Protein content of Aedes aegypti Aag-2 cells 12 hours after Chikungunya virus infection (rows 1–252 of 1264)

Chikungunya virus is a positive-strand RNA alphavirus that Aedes mosquitoes carry as a persistent infection without obvious harm to themselves, yet transmit to humans. Aag-2 cells, an Aedes aegypti embryonic cell line, were infected with a Brazilian clinical isolate at a multiplicity of infection of 0.1 and harvested 12 hours later. Whole-cell lysates were digested with trypsin and measured by label-free mass spectrometry against combined mosquito and viral protein databases.

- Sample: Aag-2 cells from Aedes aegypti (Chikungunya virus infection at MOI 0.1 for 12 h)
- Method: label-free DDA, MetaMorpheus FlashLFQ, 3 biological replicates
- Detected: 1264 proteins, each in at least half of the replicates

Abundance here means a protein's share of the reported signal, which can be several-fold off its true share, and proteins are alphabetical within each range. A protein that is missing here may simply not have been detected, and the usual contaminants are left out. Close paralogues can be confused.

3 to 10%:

| gene | accession | name |
| --- | --- | --- |
| 110678205 | A0A6I8U2Q5 | Histone H4 |

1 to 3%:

| symbol | accession | description |
| --- | --- | --- |
| 5573673 | A0A6I8TU49 | PKS_ER domain-containing protein |
| 5575278 | A0A6I8TKK8 | Glutathione transferase |
| AaeL_AAEL003687 | Q17ER8 | Histone H2A |

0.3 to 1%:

| symbol | protein id | protein | organism |
| --- | --- | --- | --- |
| 1.106768e+08 | Q1HRT6 | 60S ribosomal protein L10 | Aedes aegypti |
| 1.106787e+08 | Q1HQZ5 | Heat shock cognate 70 | Aedes aegypti |
| 110677764 | Q1HR63 | 60S ribosomal protein L13a | Aedes aegypti |
| 110678246 | A0A6I8TQE6 | Histone H2B | Aedes aegypti |
| 110678949 | Q1HR77 | Ribosomal protein L3 | Aedes aegypti |
| 110680223 | Q1HR69 | Heat shock cognate 70 | Aedes aegypti |
| 14-3-3zeta | Q1HR36 | 14-3-3 protein zeta | Aedes aegypti |
| 2.36874e+07 | J9HYM2 | Glyceraldehyde-3-phosphate dehydrogenase | Aedes aegypti |
| 2.368752e+07 | Q1HR88 | Elongation factor 1-alpha | Aedes aegypti |
| 2.368754e+07 | A0A1S4G5W3 | RRM domain-containing protein | Aedes aegypti |
| 2.368762e+07 | J9HZW5 | Transmembrane 9 superfamily member | Aedes aegypti |
| 23687839 | J9HTV7 | CCHC-type domain-containing protein | Aedes aegypti |
| 23687901 | J9HJK5 | K Homology domain-containing protein | Aedes aegypti |
| 5563554 | A0A6I8T2V8 | Peroxisome assembly factor-2 (peroxisomal-type ATPase 1) | Aedes aegypti |
| 5564713 | Q1HRM9 | 60S acidic ribosomal protein P2 | Aedes aegypti |
| 5565266 | Q0IFK9 | RRM domain-containing protein | Aedes aegypti |
| 5565544 | Q1HRU0 | ADP/ATP translocase | Aedes aegypti |
| 5566772 | Q1HRM8 | 60S ribosomal protein L35 | Aedes aegypti |
| 5567031 | Q178U8 | Fructose-bisphosphate aldolase | Aedes aegypti |
| 5567848 | Q1HR32 | 60S ribosomal protein L8 | Aedes aegypti |
| 5568211 | Q1HR53 | Tubulin alpha chain | Aedes aegypti |
| 5568465 | Q1HR28 | 40S ribosomal protein S28 | Aedes aegypti |
| 5568503 | Q1HR19 | Transgelin | Aedes aegypti |
| 5568881 | A0A6I8TDS3 | Tumor protein D54 | Aedes aegypti |
| 5570139 | Q1HRQ9 | 40S ribosomal protein S8 | Aedes aegypti |
| 5570243 | Q4F6X0 | 40S ribosomal protein S3 | Aedes aegypti |
| 5571596 | A0A6I8THM1 | Arginine kinase | Aedes aegypti |
| 5571664 | A0A6I8U719 | 2-phospho-D-glycerate hydro-lyase | Aedes aegypti |
| 5572284 | Q1HRP3 | 40S ribosomal protein S9 | Aedes aegypti |
| 5572365 | Q1HRL8 | 40S ribosomal protein S18 | Aedes aegypti |
| 5572644 | Q1HR57 | AAEL001872-PA | Aedes aegypti |
| 5573545 | Q16SH1 | Vesicle-fusing ATPase | Aedes aegypti |
| 5573827 | Q1HRR8 | 40S ribosomal protein S19 | Aedes aegypti |
| 5574648 | Q16QH0 | Elongation factor 1-gamma | Aedes aegypti |
| 5574976 | A0A1S4F1W0 | Protein disulfide isomerase | Aedes aegypti |
| 5575238 | A0A1S4FUH2 | Heat shock protein 83 | Aedes aegypti |
| 5575706 | Q16ND1 | L-lactate dehydrogenase | Aedes aegypti |
| 5575914 | Q1HRQ7 | ATP synthase subunit alpha | Aedes aegypti |
| 5576170 | Q16MB4 | Nucleoside diphosphate kinase | Aedes aegypti |
| 5576245 | A0A1S4F2Y4 | Tubulin beta chain | Aedes aegypti |
| 5576744 | Q1HR74 | Ribosomal protein L19 | Aedes aegypti |
| 5577723 | Q1HR82 | RNA helicase | Aedes aegypti |
| 5577999 | A0A1S4F4H1 | ATP synthase subunit beta | Aedes aegypti |
| 5578090 | A0A6I8T7Y3 | Lamin | Aedes aegypti |
| 5578794 | Q17EQ5 | Uncharacterized protein | Aedes aegypti |
| 5578926 | Q0IG02 | Acetyl-CoA deacylase | Aedes aegypti |
| 5578927 | Q0IG01 | Nucleoplasmin core domain-containing protein | Aedes aegypti |
| 5580259 | Q1HR81 | 60S ribosomal protein L7 | Aedes aegypti |
| A0A0N8ES04 | A0A0N8ES04 | Ribosomal protein L15 | Aedes aegypti |
| A0A0N8ESA5 | A0A0N8ESA5 | 40S ribosomal protein S26 | Aedes aegypti |
| AaeL_AAEL004500 | Q0IFN2 | AAEL004500-PA | Aedes aegypti |
| eIF3-S10 | Q173M7 | Eukaryotic translation initiation factor 3 subunit A | Aedes aegypti |
| Moe | Q170J7 | Moesin/ezrin/radixin homolog 1 | Aedes aegypti |
| PGK | Q8WQL0 | Phosphoglycerate kinase | Aedes aegypti |
| Q8JUX5 | Q8JUX5 | Structural polyprotein | Chikungunya virus |
| RpL17 | Q1HR65 | Large ribosomal subunit protein uL22 | Aedes aegypti |
| RpL5 | Q1HQU2 | Large ribosomal subunit protein uL18 | Aedes aegypti |
| RpS11 | Q9GSB1 | 40S ribosomal protein S11 | Aedes aegypti |
| RpS14 | Q1HR24 | Small ribosomal subunit protein uS11 | Aedes aegypti |
| TPx | Q8WSF6 | 2-Cys thioredoxin peroxidase | Aedes aegypti |

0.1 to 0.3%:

| gene name | protein id | description |
| --- | --- | --- |
| 1.106763e+08 | A0A6I8U062 | CCHC-type domain-containing protein |
| 1.10677e+08 | A0A6I8U583 | Coatomer subunit gamma |
| 1.106794e+08 | A0A6I8U652 | Uncharacterized protein |
| 1.106809e+08 | Q52UT2 | 40S ribosomal protein S17 |
| 110675493 | Q1HRJ1 | 60S ribosomal protein L28 |
| 110676045 | Q1HR58 | 40S ribosomal protein S27 |
| 110676232 | Q1HRS6 | 40S ribosomal protein S4 |
| 110679868 | A0A0P6IYK3 | Putative 52k active chromatin boundary protein |
| 110680475 | Q1HRS9 | 40S ribosomal protein S20 |
| 2.368768e+07 | A0A1S4G5N6 | Hypoxia up-regulated protein 1 |
| 2.368774e+07 | A0A6I8TQ71 | Uncharacterized protein |
| 23687450 | J9HGY8 | Uncharacterized protein |
| 23687805 | J9HSX8 | Uncharacterized protein |
| 33307558 | A0A1S4G7I9 | Cytochrome c oxidase subunit 2 |
| 40sRpS13 | Q5QC94 | 40S ribosomal protein S13 |
| 5563686 | Q1HR25 | 40S ribosomal protein S21 |
| 5563786 | Q1HRN0 | 60S ribosomal protein L44 |
| 5563787 | A0A1S4F616 | Uncharacterized protein |
| 5564509 | A0A6I8T6Z9 | ATP-citrate synthase |
| 5564517 | Q16YK8 | Component 3 of promoter of RISC |
| 5564549 | Q17D57 | Poly(A) RNA polymerase mitochondrial-like central palm domain-containing protein |
| 5564768 | Q17CT0 | transketolase |
| 5564871 | Q17CP2 | AP-2 complex subunit alpha |
| 5565050 | Q17CI5 | Coatomer subunit beta |
| 5565051 | Q1HQM1 | 26S protease regulatory subunit S10b |
| 5565298 | Q16FD1 | Uncharacterized protein |
| 5565441 | Q1HR78 | Protein disulfide-isomerase |
| 5565549 | A0A6I8TAB4 | RNA helicase |
| 5565629 | Q16F38 | Pyruvate kinase |
| 5565652 | Q17BP4 | Uncharacterized protein |
| 5565927 | Q17B74 | Uncharacterized protein |
| 5565962 | Q1HR35 | 60S ribosomal protein L30 |
| 5566079 | Q16EQ3 | Small ubiquitin-related modifier |
| 5566099 | A0A6I8TQK0 | Spectrin |
| 5566172 | A0A1S4FA62 | Uncharacterized protein |
| 5566236 | A0A6I8TBV7 | Ubiquinol-cytochrome c reductase complex core protein |
| 5566298 | Q1HQW5 | Isocitrate dehydrogenase |
| 5566470 | A0A1S4FAR7 | Annexin |
| 5566474 | A0A6I8TAY8 | 2-hydroxyacid dehydrogenase |
| 5566843 | Q17N60 | 60S ribosomal protein L35a |
| 5567037 | A0A1S4FBJ4 | Malic enzyme |
| 5567070 | Q178R6 | 60S ribosomal protein L26 |
| 5567290 | Q178C4 | Uncharacterized protein |
| 5567383 | Q177R1 | Proteasome subunit alpha type |
| 5567447 | A0A1S4FCS4 | Gelsolin precursor |
| 5567491 | Q17MM5 | Uncharacterized protein |
| 5567495 | A0A6I8T482 | Clathrin light chain |
| 5567559 | Q177E2 | Histone H3 |
| 5567789 | Q17Q33 | Uncharacterized protein |
| 5567839 | A0A1S4EXL5 | Calreticulin |
| 5567996 | Q176C3 | Proteasome subunit beta |
| 5568019 | A0A6I8T916 | S-(hydroxymethyl)glutathione dehydrogenase |
| 5568292 | A0A6I8TD24 | Oxoglutarate dehydrogenase (succinyl-transferring) |
| 5568408 | Q174Q1 | Glutathione transferase |
| 5568453 | A0A0P6IX28 | Putative igf-ii mrna-binding protein imp |
| 5568521 | A0A1S4FF23 | Dihydrolipoyl dehydrogenase |
| 5568526 | Q174C6 | Uncharacterized protein |
| 5568675 | A0A6I8TDZ7 | Procollagen-proline 4-dioxygenase |
| 5568690 | Q1HR73 | ADP-ribosylation factor |
| 5568814 | A0A1S4EY19 | 3-oxoacyl-[acyl-carrier-protein] reductase |
| 5569183 | Q172D1 | EF-hand domain-containing protein |
| 5569529 | Q1HR72 | 60S ribosomal protein L9 |
| 5569531 | Q1HRN4 | 60S ribosomal protein L21 |
| 5569534 | Q0IEY6 | Reticulocalbin-3 |
| 5569582 | Q1HRP2 | 60S ribosomal protein L22 |
| 5570070 | Q17LJ1 | Uncharacterized protein |
| 5570108 | A0A6I8TLV1 | 40S ribosomal protein SA |
| 5570134 | A0A1S4FIM3 | Procollagen-lysine 5-dioxygenase |
| 5570244 | Q16ZH3 | 60S ribosomal protein L6 |
| 5570318 | Q1HR40 | RNA-binding protein musashi/mRNA cleavage and polyadenylation factor I complex subunit HRP1 |
| 5570333 | Q17LF4 | Coronin |
| 5570335 | A0A6I8TVN6 | CSD domain-containing protein |
| 5570432 | Q1HR85 | 60S ribosomal protein L24 |
| 5570505 | A0A1S4EYP3 | Myosin heavy chain, nonmuscle or smooth muscle |
| 5570648 | Q16YQ8 | Cystathionine beta-synthase |
| 5571153 | Q16XK1 | Uncharacterized protein |
| 5571208 | A0A1S4FKR6 | Xaa-pro dipeptidase pepd/pepq(e.coli) |
| 5571282 | Q17KT6 | Uncharacterized protein |
| 5571397 | Q1HQV5 | Aldehyde dehydrogenase |
| 5571564 | Q1HRQ6 | 40S ribosomal protein S15/S22 |
| 5571854 | Q1HR13 | Prohibitin |
| 5571906 | Q16VZ6 | Uncharacterized protein |
| 5571937 | Q16VV9 | Uncharacterized protein |
| 5572090 | Q0IEM1 | 40S ribosomal protein S7 |
| 5572254 | A0A6I8TI71 | Pyruvate carboxylase |
| 5572308 | A0A6R5HL31 | Beta lactamase domain |
| 5572582 | Q16UH5 | Proteasome subunit alpha type |
| 5572601 | A0A1S4FP71 | Lethal giant larva homologue |
| 5572651 | Q17JZ5 | Eukaryotic initiation factor 4E binding protein |
| 5572725 | Q1HQJ0 | 60S ribosomal protein L4 |
| 5572836 | Q1HQU9 | Protein disulfide-isomerase |
| 5572840 | Q16U15 | T-complex protein 1 subunit gamma |
| 5572967 | Q16TN4 | Uncharacterized protein |
| 5572968 | Q1HRV1 | 40S ribosomal protein S2 |
| 5573211 | Q1HR66 | Polyadenylate-binding protein |
| 5573217 | Q1HRM3 | 40S ribosomal protein S12 |
| 5573319 | A0A6I8TCY9 | Uncharacterized protein |
| 5573644 | A0A6I8TJY4 | SUMO-activating enzyme subunit |
| 5573778 | Q17PM3 | Staphylococcal nuclease domain-containing protein |
| 5573851 | Q963B4 | Thioredoxin |
| 5573863 | Q16RY7 | Lysosome-associated membrane glycoprotein 5 |
| 5574387 | A0A6I8TWN0 | B30.2/SPRY domain-containing protein |
| 5574404 | Q16QZ7 | 14-3-3 protein sigma, gamma, zeta, beta/alpha |
| 5574458 | Q16QU2 | Uncharacterized protein |
| 5574494 | Q1HQD9 | Small nuclear ribonucleoprotein-associated protein |
| 5574682 | Q16QD6 | Epoxide hydrolase |
| 5575032 | Q16PM9 | Heat shock protein 60 |
| 5575450 | Q17HK5 | 60S ribosomal protein L36 |
| 5575571 | Q17HJ3 | Uncharacterized protein |
| 5575813 | A0A6I8TLS5 | Glutathione peroxidase |
| 5575995 | A0A1S4F2P0 | Tropomyosin invertebrate |
| 5576054 | A0A6I8TPE2 | Prohibitin |
| 5576532 | Q16LN3 | Aspartate aminotransferase |
| 5576838 | A0A1S4FXA4 | Replication protein A subunit |
| 5576841 | Q16KZ2 | Heat shock protein 83 |
| 5576918 | Q1HR96 | Predicted acetyltransferase |
| 5576950 | Q16KQ6 | Rab GDP dissociation inhibitor |
| 5577034 | Q16KL2 | 60S ribosomal protein L11 |
| 5577042 | A0A6I8TMD6 | DRBM domain-containing protein |
| 5577278 | A0A6I8U977 | Chromodomain-helicase-DNA-binding protein Mi-2 homolog |
| 5577478 | Q1HRJ3 | Ribosomal protein |
| 5577483 | A0A1S4FYT3 | Proteasome subunit beta |
| 5577552 | A0A1S4FYZ8 | Glyco_hydro_19_cat domain-containing protein |
| 5577568 | Q1HRP6 | Peptidyl-prolyl cis-trans isomerase |
| 5577709 | A0A1S4FZ89 | Lethal(2)essential for life protein, l2efl |
| 5577996 | Q1HR34 | 60S ribosomal protein L32 |
| 5578147 | Q16IW1 | thioredoxin-dependent peroxiredoxin |
| 5578234 | A0A6I8TFK9 | Synaptobrevin |
| 5578269 | Q17F78 | Farnesyl pyrophosphate synthase |
| 5578313 | Q1HRT9 | 40S ribosomal protein S5 |
| 5578382 | Q16IH8 | Uncharacterized protein |
| 5578459 | Q17P27 | T-complex protein 1 subunit eta |
| 5578748 | Q17EV4 | RRM domain-containing protein |
| 5579041 | Q1HR43 | Protein transport protein Sec61 subunit beta |
| 5579472 | A0A1S4FHA0 | CCT-beta |
| 5579525 | Q1HRI6 | 60S ribosomal protein L12 |
| 5579795 | Q1HQF5 | Actin depolymerizing factor |
| 5579809 | Q179S6 | Uncharacterized protein |
| 5579822 | Q179R9 | Lysosomal Pro-X carboxypeptidase |
| 5579919 | Q174U3 | 60S ribosomal protein L18a |
| 5580021 | A0A6I8TC94 | RRM domain-containing protein |
| 5580030 | Q0IEK2 | 40S ribosomal protein S30 |
| 5580166 | Q17HW3 | Triosephosphate isomerase |
| 5580239 | Q1HQX3 | Calmodulin |
| 5580262 | A0A1S4G770 | DNA topoisomerase 2 |
| 5580329 | Q1HRQ2 | Small ribosomal subunit protein RACK1 |
| A0A0P6K157 | A0A0P6K157 | Putative alpha crystallin |
| AAEL005901 | Q1HRR3 | Small ribosomal subunit protein eS1 |
| AaeL_AAEL000068 | Q0C781 | 40S ribosomal protein S25 |
| AaeL_AAEL000758 | Q17N86 | E1 ubiquitin-activating enzyme |
| AaeL_AAEL005056 | Q17B68 | Electron transfer flavoprotein subunit beta |
| AaeL_AAEL005097 | Q17B41 | Large ribosomal subunit protein eL13 |
| AaeL_AAEL005407 | Q17A47 | Annexin |
| AaeL_AAEL005722 | Q0IFE0 | 60S ribosomal protein L7a |
| AaeL_AAEL007297 | Q172T1 | 26S proteasome regulatory subunit 6B |
| AaeL_AAEL007392 | Q172F6 | AAEL007392-PA |
| AaeL_AAEL008166 | Q16ZI5 | Malate dehydrogenase |
| AaeL_AAEL008658 | Q16Y63 | AAEL008658-PA |
| AaeL_AAEL010248 | Q16TF1 | AAEL010248-PA |
| AaeL_AAEL010464 | Q16SW1 | Glutamate dehydrogenase (NAD(P)(+)) |
| AaeL_AAEL011197 | Q16QR7 | AAEL011197-PA |
| AaeL_AAEL011447 | Q16Q18 | 60S ribosomal protein L14 |
| AaeL_AAEL011746 | Q16P82 | Succinate--CoA ligase |
| AaeL_AAEL013675 | Q16IG9 | Eukaryotic translation initiation factor 2 subunit 1 |
| AaeL_AAEL013676 | Q16FL0 | 26S proteasome regulatory subunit 8 |
| AaeL_AAEL014101 | Q16H96 | Pyrroline-5-carboxylate reductase |
| AaeL_AAEL014556 | Q16ER5 | Parahox neighbor |
| B1t | Q0PHP0 | Tubulin beta chain |
| eIF3-S4-1 | Q1HQN4 | Eukaryotic translation initiation factor 3 subunit G |
| eIF3-S8 | Q17Q06 | Eukaryotic translation initiation factor 3 subunit C |
| PCNA | Q4PKD7 | Proliferating cell nuclear antigen |
| Q5D0W4 | Q5D0W4 | 40S ribosomal protein S6 |
| RpL18 | Q1HR62 | Large ribosomal subunit protein eL18 |
| RpL23-A | Q9GNE2 | Large ribosomal subunit protein uL14 |
| RpL31 | Q9GN74 | Large ribosomal subunit protein eL31 |
| RpS16 | P62251 | Small ribosomal subunit protein uS9 |
| SDR-1 | D2WKD9 | Farnesol dehydrogenase |
| Tctp | Q1HR79 | Translationally-controlled tumor protein homolog |

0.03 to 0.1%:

| gene name | accession | name |
| --- | --- | --- |
| 23687936 | J9HFM9 | Large ribosomal subunit protein uL23 N-terminal domain-containing protein |
| 5567329 | Q177Y4 | Fatty acid-binding protein, muscle |
| 5571747 | Q16WB3 | Inosine-5'-monophosphate dehydrogenase |
| 5572071 | A0A1S4EZR6 | CCT-epsilon |
| 5573249 | Q1HQW9 | Serine/arginine-rich splicing factor 2 |
| 5575286 | A0A6I8U2E5 | SAP domain-containing protein |
| 5577095 | Q16KI0 | Glucose-6-phosphate isomerase |
| 5577227 | A0A1S4F3Y5 | Endoplasmic reticulum transmembrane protein |
| 5577991 | Q17FM1 | Uncharacterized protein |
| 5578941 | Q0IFY6 | Methionine aminopeptidase |

The Chikungunya virus structural polyprotein, which includes the capsid and envelope glycoproteins, already ranks among the more abundant proteins in the cells at this early time point. Apart from this, the top of the list is the same as in a typical cultured-cell proteome: histones, glycolytic enzymes, ribosomal proteins and heat shock chaperones.